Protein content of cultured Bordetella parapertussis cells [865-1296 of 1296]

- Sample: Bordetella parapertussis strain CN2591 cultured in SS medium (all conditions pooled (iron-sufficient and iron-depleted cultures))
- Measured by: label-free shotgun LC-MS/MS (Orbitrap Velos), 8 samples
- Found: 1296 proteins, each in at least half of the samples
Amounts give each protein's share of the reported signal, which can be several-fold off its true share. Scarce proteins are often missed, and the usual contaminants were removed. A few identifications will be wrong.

gene,name,amount (ppm),seen in
fusA2,Elongation factor G 2,130,8/8
mutL,DNA mismatch repair protein MutL,130,8/8
rkpK,Putative UDP-glucose 6-dehydrogenase,130,8/8
BPP3115,Probable acyl-CoA dehydrogenase,130,8/8
BPP3984,Putative outer membrane protein,130,8/8
BPP3548,Putative ATP-dependent RNA helicase,120,8/8
BPP0376,Transcriptional regulatory protein,120,8/8
cydA,Cytochrome D ubiquinol oxidase subunit I,120,7/8
prmA,Ribosomal protein L11 methyltransferase,120,8/8
BPP3311,7-methyl-GTP pyrophosphatase,120,8/8
BPP0066,Putative membrane protein,120,8/8
prmB,50S ribosomal protein L3 glutamine methyltransferase,120,8/8
rsmI,Ribosomal RNA small subunit methyltransferase I,120,8/8
pyrB,Aspartate transcarbamoylase,120,8/8
BPP0277,Putative exported protein,120,4/8
ompR,Transcriptional regulatory protein OmpR,120,8/8
rhlE,Putative ATP-dependent RNA helicase,120,8/8
ftsK,Putative cell division protein,120,8/8
lexA,LexA repressor,120,8/8
BPP0305,Putative transcriptional regulator,120,8/8
BPP1928,Iron-sulfur cluster carrier protein,120,5/8
ackA,Acetate kinase,120,7/8
hmgcL,Hydroxymethylglutaryl-CoA lyase,120,8/8
BPP2583,"Putative ABC transport protein, ATP-binding component",120,8/8
purK,N5-carboxyaminoimidazole ribonucleotide synthase,120,6/8
ftsY,Signal recognition particle receptor FtsY,120,8/8
ppk,Polyphosphate kinase,120,8/8
thiC,Phosphomethylpyrimidine synthase,120,8/8
hprK,HPr kinase/phosphorylase,120,8/8
darP,Dual-action ribosomal maturation protein DarP,120,8/8
BPP1245,DUF1415 domain-containing protein,120,8/8
BPP3312,SAM-dependent methyltransferase,120,7/8
metC,Cystathionine beta-lyase,110,8/8
BPP1136,Putative aldo/keto reductase,110,7/8
msrA,Peptide methionine sulfoxide reductase MsrA,110,7/8
prfB,Peptide chain release factor 2,110,8/8
BPP1372,Probable 3-hydroxybutyryl-CoA dehydrogenase,110,7/8
tgt,Queuine tRNA-ribosyltransferase,110,8/8
BPP0914,Putative enoyl-CoA hydratase/isomerase,110,8/8
BPP3075,Haloacid dehalogenase-like hydrolase,110,8/8
BPP1422,Putative exodeoxyribonuclease III,110,8/8
BPP2920,Biotin--protein ligase,110,8/8
BPP0931,Putative GntR-family transcriptional regulator,110,8/8
BPP0668,Putative exported protein,110,6/8
BPP3739,Putative oxidoreductase,110,8/8
BPP1970,Putative ornithine cyclodeaminase,110,8/8
obg,GTPase Obg,110,8/8
BPP2258,YrdC-like domain-containing protein,110,7/8
BPP3764,DM2 domain-containing protein,110,8/8
purN,Phosphoribosylglycinamide formyltransferase,110,8/8
bplA,Probable oxidoreductase,110,8/8
BPP3185,UPF0337 protein BPP3185,110,8/8
mfd,Transcription-repair-coupling factor,110,8/8
BPP2578,Lipoprotein,110,8/8
gst,Glutathione S-transferase,110,8/8
queA,S-adenosylmethionine:tRNA ribosyltransferase-isomerase,100,8/8
lpxC,UDP-3-O-acyl-N-acetylglucosamine deacetylase,100,8/8
acrB,Acriflavine resistance protein B,100,8/8
prpC,Citrate synthase,100,8/8
ppc,Phosphoenolpyruvate carboxylase,100,8/8
BPP3923,Putative membrane protein,100,8/8
folB,"7,8-dihydroneopterin aldolase",100,8/8
uvrD,DNA helicase,100,8/8
glnS,Glutamine--tRNA ligase,100,8/8
mreC,Cell shape-determining protein MreC,100,8/8
BPP0236,Probable aminotransferase,100,8/8
ribE,Riboflavin synthase alpha chain,100,7/8
BPP1818,TIM-barrel domain-containing protein,100,8/8
BPP1751,Superoxide dismutase,100,5/8
lapB,Lipopolysaccharide assembly protein B,99,8/8
rsmA,Ribosomal RNA small subunit methyltransferase A,99,8/8
BPP0101,Putative aminotransferase,99,8/8
BPP3839,OsmC family protein,98,8/8
BPP1236,Probable hydrolase,98,7/8
BPP3088,Putative exported protein,98,8/8
BPP3479,Putative ATP-binding protein,98,8/8
gcvT,Aminomethyltransferase,97,8/8
nagZ,Beta-hexosaminidase,97,8/8
queC,7-cyano-7-deazaguanine synthase,96,7/8
yedY,Sulfoxide reductase catalytic subunit YedY,96,8/8
BPP3785,Two component response regulator,95,8/8
accA,Biotin carboxylase subunit of acetyl-CoA carboxylase,95,8/8
BPP3454,Uncharacterized protein,95,8/8
BPP1552,Probable acyl-CoA dehydrogenase,95,8/8
BPP3932,UPF0301 protein BPP3932,94,8/8
wbmI,Putative asparagine synthetase,94,8/8
rfaC,Probable heptosyltransferase,94,8/8
mobA,Molybdenum cofactor guanylyltransferase,93,8/8
BPP3772,Putative exported protein,92,8/8
rsfS,Ribosomal silencing factor RsfS,92,7/8
tdcB,Threonine dehydratase catabolic,92,8/8
pmi,Putative mannose-6-phosphate isomerase,92,8/8
BPP3645,FAS1-like dehydratase domain-containing protein,91,6/8
BPP4364,DUF1653 domain-containing protein,91,8/8
BPP0280,Putative iron-sulfur binding protein,91,4/8
BPP2704,Putative membrane protein,90,8/8
BPP2463,Probable geranyltranstransferase,89,8/8
lolB,Outer-membrane lipoprotein LolB,89,7/8
BPP3178,Putative peptidoglycan-binding protein,89,8/8
ptsI,Phosphoenolpyruvate-protein phosphotransferase,89,8/8
mutS,DNA mismatch repair protein MutS,88,8/8
BPP2921,Putative lipoate-protein ligase A,87,6/8
ihfB,Integration host factor subunit beta,86,8/8
fahA,Fumarylacetoacetase,85,8/8
tyrA,Prephenate dehydrogenase,85,8/8
BPP3310,Large ribosomal RNA subunit accumulation protein YceD,85,7/8
BPP0219,Metallo-beta-lactamase superfamily protein,85,8/8
ectB,Diaminobutyrate--2-oxoglutarate transaminase,85,5/8
dsbC,Probable thiol:disulfide interchange protein DsbC,85,7/8
nrdR,Transcriptional repressor NrdR,84,8/8
BPP1520,SPOR domain-containing protein,84,8/8
dnaA,Chromosomal replication initiator protein DnaA,84,8/8
BPP4369,Putative membrane protein,84,8/8
BPP0503,Sulfur carrier protein ThiS,83,8/8
ispF,"2-C-methyl-D-erythritol 2,4-cyclodiphosphate synthase",82,6/8
dapE,Succinyl-diaminopimelate desuccinylase,82,8/8
nuoJ,"NADH-ubiquinone oxidoreductase, chain J",82,5/8
BPP3955,8-oxo-dGTP diphosphatase,81,8/8
pckG,Phosphoenolpyruvate carboxykinase [GTP],80,6/8
murA,UDP-N-acetylglucosamine 1-carboxyvinyltransferase,80,8/8
BPP2320,MarR-family transcriptional regulator,79,8/8
BPP0254,Probable transcriptional regulator,79,6/8
BPP1085,Putative exported protein,78,7/8
mmsB,3-hydroxyisobutyrate dehydrogenase,78,8/8
degQ,Protease,78,8/8
BPP3545,MoaB/Mog domain-containing protein,78,8/8
BPP1857,Probable LysR-family transcriptional regulator,77,8/8
rimM,Ribosome maturation factor RimM,77,8/8
prpE,Propionate--CoA ligase,77,8/8
goaG,4-aminobutyrate aminotransferase,76,8/8
BPP0862,CinA C-terminal domain-containing protein,76,8/8
BPP0854,Putative exported protein,76,8/8
BPP0279,"Oxidoreductase, medium chain",76,5/8
BPP2259,Peptidase M50 domain-containing protein,75,7/8
BPP3626,AAA+ ATPase domain-containing protein,75,8/8
BPP4373,Putative membrane protein,75,8/8
ftsE,Cell division ATP-binding protein,75,8/8
BPP0795,Putative asparagine synthase,75,8/8
BPP3871,Riboflavin biosynthesis protein RibD,75,8/8
kdkA,3-deoxy-D-manno-octulosonic acid kinase,74,8/8
gph,Putative phosphoglycolate phosphatase,74,8/8
BPP0645,HipA-like C-terminal domain-containing protein,74,8/8
BPP2203,Putative GntR-family transcriptional regulator,74,8/8
BPP4149,Putative 2-hydroxyacid dehydrogenase,73,8/8
BPP1991,Putative exported protein,73,4/8
BPP3845,GntR family transcriptional regulator,72,8/8
amn,AMP nucleosidase,72,8/8
catJ,3-oxoadipate CoA-transferase subunit B,72,7/8
BPP3340,Putative solute-binding periplasmic protein,72,8/8
BPP3668,Aminoglycoside phosphotransferase domain-containing protein,72,8/8
uvrA2,UvrABC system protein A,71,8/8
BPP1817,UPF0261 protein BPP1817,71,6/8
ubiB,Probable protein kinase UbiB,71,8/8
BPP0777,DUF945 domain-containing protein,71,8/8
BPP0927,YCII-related domain-containing protein,70,7/8
BPP3492,DNA repair protein RecN,70,8/8
BPP1884,Putative cell surface protein,70,5/8
zapD,Cell division protein ZapD,70,7/8
glpK,Glycerol kinase,70,8/8
ihfA,Integration host factor subunit alpha,69,8/8
BPP2176,Putative acyl-CoA carboxylase,69,7/8
cysG,Siroheme synthase,69,8/8
BPP0984,CoA transferase,69,8/8
idnO,Gluconate 5-dehydrogenase,68,8/8
BPP0183,Putative periplasmic solute binding protein,68,6/8
nuoG,NADH-quinone oxidoreductase,68,4/8
amaB,N-carbamoyl-L-amino acid amidohydrolase,68,8/8
tpm,Thiopurine S-methyltransferase,68,6/8
BPP1708,Putative transferase,67,8/8
BPP3977,Cell division protein FtsX,67,8/8
BPP4410,Putative taurine catabolism dioxygenase,67,7/8
bhuR,Outer membrane heme receptor,67,4/8
BPP0413,Probable transcriptional regulator,67,8/8
BPP4380,Alcohol dehydrogenase,66,8/8
BPP3921,Esterase,66,8/8
BPP1244,Putative peptidase,66,8/8
BPP0971,Putative isochorismatase,65,7/8
BPP2363,Putative extracellular solute-binding protein,65,8/8
BPP0278,"Oxidoreductase, large chain",65,5/8
gor,Glutathione reductase,65,7/8
BPP3336,ABC transporter ATP-binding protein,65,8/8
gltB,Glutamate synthase,65,4/8
rpmG,Large ribosomal subunit protein bL33,64,8/8
BPP1833,Putative phytoene synthase,64,8/8
psd,Phosphatidylserine decarboxylase proenzyme,64,7/8
rlmD,23S rRNA (uracil(1939)-C(5))-methyltransferase RlmD,63,5/8
fimD,Fimbrial adhesin,63,7/8
BPP3313,Putative exported hydrolase,62,8/8
metXS,Homoserine O-succinyltransferase,62,6/8
BPP0190,Putative acyltransferase,62,8/8
BPP0879,Probable transcriptional regulator,61,6/8
ftsI,Peptidoglycan synthetase,61,8/8
apaG,Protein ApaG,61,7/8
glnE,Bifunctional glutamine synthetase adenylyltransferase/adenylyl-removing enzyme,61,8/8
BPP2282,Putative exported protein,61,7/8
BPP4347,Probable extracellular solute-binding protein,61,4/8
BPP1932,Molecular chaperone,60,4/8
BPP1722,Putative ribonuclease,60,8/8
BPP0678,Transcriptional regulator,60,5/8
BPP0314,LysR-family transcriptional regulator,60,8/8
BPP0470,Putative GntR-family transcriptional regulator,60,8/8
panC,Pantothenate synthetase,59,8/8
lptD,LPS-assembly protein LptD,59,8/8
holA,"Putative DNA polymerase III, delta subunit",59,8/8
pitA,Probable phosphate transporter,59,7/8
BPP1872,Putative membrane protein,59,7/8
BPP4199,Metallo-beta-lactamase family protein,59,8/8
BPP3100,Putative exported protein,58,8/8
pepN,Aminopeptidase N,57,8/8
BPP3176,UspA domain-containing protein,57,7/8
BPP3097,Putative glycerol-3-phosphate dehydrogenase,56,8/8
BPP1154,Putative membrane protein,56,7/8
BPP0360,LysR family regulatory protein,56,8/8
greB,Transcription elongation factor GreB,56,7/8
BPP4061,Putative endonuclease,55,8/8
BPP2630,Putative sugar transport protein,55,8/8
BPP4262,Probable ATP-binding ABC transporter protein,55,8/8
dnaB,Replicative DNA helicase,54,6/8
BPP2737,Putative transcriptional regulatory protein,54,8/8
BPP4232,DUF3717 domain-containing protein,53,6/8
BPP3788,Uncharacterized protein,53,8/8
BPP2477,Xcc1710-like domain-containing protein,53,6/8
BPP2501,Putative exported protein,53,8/8
BPP0248,Putative lysine decarboxylase,53,7/8
nhaA,Na(+)/H(+) antiporter NhaA,53,8/8
BPP0480,Erythromycin biosynthesis protein CIII-like C-terminal domain-containing protein,53,8/8
trmB,tRNA (guanine-N(7)-)-methyltransferase,53,8/8
BPP3869,UPF0229 protein BPP3869,53,5/8
cmk,Cytidylate kinase,52,8/8
BPP1754,Putative ABC-transporter ATP-binding component,52,7/8
BPP3226,FAD assembly factor SdhE,52,7/8
BPP1542,Putative RNA methyltransferase,52,5/8
BPP1741,Putative binding-protein-dependent transport protein,51,8/8
lolC,Lipoprotein releasing system transmembrane protein,51,8/8
BPP0968,Probable cation-transporting ATPase,51,8/8
BPP3914,Possible membrane protein,51,5/8
BPP0741,Zinc finger CGNR domain-containing protein,51,7/8
BPP2264,JmjC domain-containing protein,51,8/8
BPP3778,Putative gamma-glutamyltranspeptidase,51,8/8
BPP3262,Putative ABC transporter ATP-binding subunit,50,8/8
hmp,Flavohemoprotein,50,6/8
BPP3214,Cell division protein ZapE,50,7/8
BPP1887,Putative MarR-family transcriptional regulator,49,8/8
BPP0772,Putative GntR-family transcriptional regulator,49,7/8
metR,Transcriptional regulatory protein,49,5/8
petA,Ubiquinol-cytochrome c reductase iron-sulfur subunit,49,4/8
BPP1938,LysR family transcriptional regulator,49,8/8
holB,"DNA polymerase III, delta' subunit",48,6/8
apaH,"Bis(5'-nucleosyl)-tetraphosphatase, symmetrical",48,6/8
BPP1038,Adenine deaminase,48,7/8
BPP0641,IclR family transcriptional regulator,48,6/8
BPP1185,CENP-V/GFA domain-containing protein,48,7/8
uvrA,UvrABC system protein A,48,7/8
BPP3959,HlyD family secretion protein,48,8/8
BPP4326,Putative membrane protein,47,7/8
BPP0759,Putative exported protein,47,8/8
BPP3704,Putative short-chain dehydrogenase,47,8/8
gloB,Hydroxyacylglutathione hydrolase,47,8/8
BPP0439,Putative potassium channel protein,46,8/8
BPP2458,Putative iron-sulfur protein,46,8/8
BPP2366,"Putative ABC transporter, ATP-binding protein",46,6/8
BPP4146,Putative oxidoreductase,46,7/8
BPP1049,ADP/GDP-polyphosphate phosphotransferase,46,5/8
BPP3993,Ubiquinone biosynthesis accessory factor UbiJ,46,8/8
BPP0855,Putative transcriptional regulator,45,8/8
BPP4349,Inner membrane component of binding-protein-dependent transport system,45,8/8
BPP0235,Pyridoxal phosphate homeostasis protein,45,7/8
trkA,Trk system potassium uptake protein,45,8/8
BPP3231,Putative GntR-family transcriptional regulator,45,6/8
BPP1248,Methyltransferase domain-containing protein,45,6/8
mrdA,Penicillin-binding protein 2,45,7/8
BPP3324,Acetylornithine deacetylase,44,6/8
clpA,ATP-dependent clp protease ATP-binding,44,8/8
BPP1687,Putative periplasmic substrate-binding transport protein,43,4/8
aroE,Shikimate dehydrogenase (NADP(+)),43,8/8
BPP2602,Putative lipoprotein,43,6/8
BPP2049,Putative exported protein,43,8/8
hrcA,Heat-inducible transcription repressor HrcA,43,7/8
proB,Glutamate 5-kinase,43,8/8
BPP0378,Nucleotidyl transferase AbiEii/AbiGii toxin family protein,43,8/8
tesA,Acyl-CoA thioesterase I,42,8/8
mraY,Phospho-N-acetylmuramoyl-pentapeptide-transferase,42,8/8
BPP3865,Putative exported protein,42,8/8
radA,DNA repair protein radA,42,8/8
BPP1846,Putative membrane protein,42,7/8
metH,5-methyltetrahydrofolate--homocysteine methyltransferase,42,7/8
BPP4322,Putative extracellular solute-binding protein,41,7/8
BPP3843,NrtR DNA-binding winged helix domain-containing protein,41,5/8
ilvD,Putative dihydroxy-acid dehydratase,41,6/8
BPP2919,Putative acetyltransferase,40,4/8
BPP1992,Probable ABC transporter ATP-binding protein,39,8/8
BPP1706,Putative dioxygenase,38,7/8
BPP3534,DUF2946 family protein,38,8/8
BPP3343,Putative branched-chain amino acid transport system protein,38,6/8
BPP1711,Putative transferase,38,8/8
BPP1534,Zinc metalloprotease,38,8/8
gcdH,Glutaryl-CoA dehydrogenase,37,4/8
BPP0259,Ribosomal RNA small subunit methyltransferase B,37,4/8
ribF,Riboflavin biosynthesis protein,37,7/8
BPP3342,Putative branched-chain amino acid transport system protein,36,6/8
coaE,Dephospho-CoA kinase,36,6/8
BPP2993,Probable transcriptional regulator,36,5/8
BPP2358,Probable GntR-family transcriptional regulator,36,7/8
BPP3260,Putative binding-protein-dependent transport permease,35,5/8
hflX,GTPase HflX,35,7/8
bscC,Putative type III secretion protein,35,8/8
cyaE,Protein CyaE,35,8/8
BPP1562,Putative exported protein,35,7/8
BPP1714,Putative transferase,35,6/8
BPP3053,Putative exported protein,34,8/8
grp,Glutamate uptake regulatory protein,34,4/8
pdxJ,Pyridoxine 5'-phosphate synthase,34,6/8
BPP1705,Putative ATP-dependent helicase,33,8/8
BPP0371,NADH:flavin oxidoreductase / NADH oxidase family protein,33,6/8
fhaL,Adhesin,33,8/8
BPP0640,Luciferase-like monooxygenase,33,8/8
gcvP,Glycine dehydrogenase (decarboxylating),32,5/8
lolD,Lipoprotein-releasing system ATP-binding protein LolD,32,6/8
BPP0098,Putative dehydrogenase,32,6/8
BPP3256,Putative aminopeptidase,32,8/8
gluQ,Glutamyl-Q tRNA(Asp) synthetase,32,6/8
BPP1220,Putative nuclease/helicase,31,6/8
dadX,Alanine racemase,31,4/8
dapF,Diaminopimelate epimerase,30,5/8
BPP1172,DHCW motif cupin fold protein,30,4/8
kdtA,3-deoxy-D-manno-octulosonic-acid transferase,30,8/8
uppS,Isoprenyl transferase,30,5/8
BPP0204,SAM-dependent methyltransferase,30,7/8
spoT,"Guanosine-3',5'-bis(Diphosphate) 3'-pyrophosphohydrolase",29,7/8
ptsH,Phosphocarrier protein HPr,29,5/8
BPP3236,2-methylaconitate cis-trans isomerase PrpF,28,5/8
BPP3569,NAD-dependent epimerase/dehydratase domain-containing protein,28,4/8
BPP3090,Putative exported protein,28,5/8
BPP2926,Putative exported protein,28,7/8
srpH,Serine acetyltransferase,28,6/8
BPP1213,Cys-tRNA(Pro)/Cys-tRNA(Cys) deacylase,28,5/8
mnmE,tRNA modification GTPase MnmE,28,5/8
BPP3797,Putative exported protein,28,7/8
ung,Uracil-DNA glycosylase,28,6/8
BPP4396,Putative exported protein,27,8/8
uppP,Undecaprenyl-diphosphatase,27,5/8
BPP3083,Putative exported protein,27,4/8
BPP0830,Putative lipoprotein,27,4/8
murG,UDP-N-acetylglucosamine--N-acetylmuramyl-(pentapeptide) pyrophosphoryl-undecaprenol N-acetylglucosamine transferase,27,6/8
BPP3554,AB hydrolase-1 domain-containing protein,26,6/8
BPP2610,Uncharacterized protein,26,5/8
BPP0695,Putative GntR-family transcriptional regulator,26,7/8
livF,"High-affinity branched-chain amino acid transport, ATP-binding protein",26,6/8
BPP3657,Probable acyltransferase,25,7/8
BPP1699,Putative acyl-CoA dehydrogenase,25,5/8
BPP0020,Probable two-component response regulator,25,8/8
BPP3680,"Probable ABC transporter, periplasmic binding protein",25,6/8
BPP3863,Probable GntR-family transcriptional regulator,25,7/8
BPP4320,Putative membrane protein,24,6/8
priA,Primosomal protein N',24,8/8
BPP4387,Possible membrane protein,24,5/8
BPP1931,Putative iron-sulfur binding protein,23,4/8
BPP3438,Putative membrane protein,23,7/8
glnG,Nitrogen regulation protein NR(I),23,8/8
BPP4170,Probable extracellular solute-binding protein,23,5/8
truA,tRNA pseudouridine synthase A,22,5/8
BPP4249,Putative membrane protein,22,6/8
BPP1832,Putative exported protein,22,8/8
BPP1579,Uncharacterized transporter BPP1579,22,8/8
BPP3516,Putative transcriptional regulator,22,4/8
BPP2174,GntR-family transcriptional regulator,22,5/8
BPP0920,Probable outer membrane protein,22,5/8
BPP2975,Putative autotransporter,22,4/8
birA,Putative biotin protein ligase,22,7/8
BPP0481,Putative TetR-family transcriptional regulator,21,8/8
BPP3681,Probable transcriptional regulator,21,7/8
accC,Biotin carboxylase,21,5/8
BPP0073,Deoxyguanosinetriphosphate triphosphohydrolase-like protein,21,7/8
BPP0752,Putative lipoprotein,21,7/8
lgt,Phosphatidylglycerol--prolipoprotein diacylglyceryl transferase,21,4/8
BPP2766,Putative regulatory protein,21,5/8
BPP0629,Putative lipoprotein,21,8/8
sigE,RNA polymerase sigma factor,21,8/8
BPP0375,Sensor kinase protein,20,5/8
BPP0876,LysR-family transcriptional regulator,20,6/8
thiD,Phosphomethylpyrimidine kinase,20,8/8
phoR,Phosphate regulon sensor protein,20,6/8
rluC,Pseudouridine synthase,20,5/8
mnmA,tRNA-specific 2-thiouridylase MnmA,19,4/8
BPP3656,"D,D-heptose 1,7-bisphosphate phosphatase",19,4/8
hisC2,Histidinol-phosphate aminotransferase 2,19,5/8
BPP1392,Probable short-chain dehydrogenase,19,7/8
BPP3066,Putative exported protein,19,5/8
BPP0804,Histidine kinase,19,5/8
BPP2526,Putative membrane protein,18,5/8
BPP2035,MGS-like domain-containing protein,18,4/8
rfbD,dTDP-4-dehydrorhamnose reductase,18,5/8
BPP1582,Putative membrane protein,17,6/8
BPP3259,Putative binding-protein-dependent transport permease,17,7/8
BPP1885,Putative aminotransferase,16,5/8
catI,3-oxoadipate CoA-transferase subunit A,15,4/8
BPP4151,Putative monooxygenase,15,6/8
BPP3832,Probable membrane protein,15,6/8
ubiC,Probable chorismate pyruvate-lyase,15,5/8
BPP3966,Segregation and condensation protein A,14,5/8
BPP3931,Putative pre-16S rRNA nuclease,14,4/8
BPP0347,Putative mechanosensitive channel protein,14,4/8
BPP2423,Conserved ATP-binding protein,14,5/8
BPP1726,Putative amidase,14,4/8
BPP0300,Putative oxidoreductase,13,5/8
BPP1555,Medium/long-chain acyl-CoA thioesterase YigI,13,4/8
pstB,Phosphate import ATP-binding protein PstB,13,5/8
thiL,Thiamine-monophosphate kinase,13,4/8
pxpA,5-oxoprolinase subunit A,12,7/8
recJ,Single-stranded-DNA-specific exonuclease,12,5/8
BPP1747,Putative malonyl-CoA decarboxylase,12,5/8
nodI,Nod factor export ATP-binding protein I,12,4/8
BPP3870,PrkA AAA domain-containing protein,12,4/8
BPP4244,Nudix hydrolase domain-containing protein,12,5/8
BPP0998,Alkyl hydroperoxide reductase AhpD,11,4/8
pgk,Phosphoglycerate kinase,11,4/8
BPP3587,Probable hydrolase,11,7/8
BPP4375,Putative exported protein,11,4/8
BPP0524,Type II toxin-antitoxin system HipA family toxin,11,5/8
aspC,Aspartate aminotransferase,9.5,4/8
xseA,Exodeoxyribonuclease 7 large subunit,8.5,5/8
phbC,Poly-beta-hydroxybutyrate polymerase,7.4,4/8
pdxK,Pyridoxine/pyridoxal/pyridoxamine kinase,7.1,4/8
sdaA,L-serine dehydratase 1,6.4,4/8
BPP3868,SpoVR family protein,5.8,4/8
BPP2009,Probable LysR-family transcriptional regulator,5.6,5/8
rppH,RNA pyrophosphohydrolase,5.4,6/8
BPP0437,Putative membrane protein,4,4/8
BPP0444,UPF0339 protein BPP0444,3.6,6/8
BPP3357,Bacteriophage-related DNA polymerase,3.4,8/8
BPP3350,Probable intracellular septation protein A,2.6,4/8
lnt,Putative apolipoprotein N-acyltransferase,1.3,5/8